**BT_0755 (SusD homolog) in Bacteroides thetaiotaomicron**

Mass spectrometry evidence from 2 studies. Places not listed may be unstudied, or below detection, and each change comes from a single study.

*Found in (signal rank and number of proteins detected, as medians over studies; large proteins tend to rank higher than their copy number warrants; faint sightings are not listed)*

* cultured cells: no. 1400 of 2200 (1 study)

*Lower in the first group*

* outer membrane vesicles from cultures of Bacteroides thetaiotaomicron VPI-5482; glucose-6-phosphate dehydrogenase (BT1221) deletion vs wild type: 3.8-fold (n=5)
* whole cells of Bacteroides thetaiotaomicron VPI-5482; BT1221 (G6PDH) deletion vs wild type: quantified only in wild type (n=6)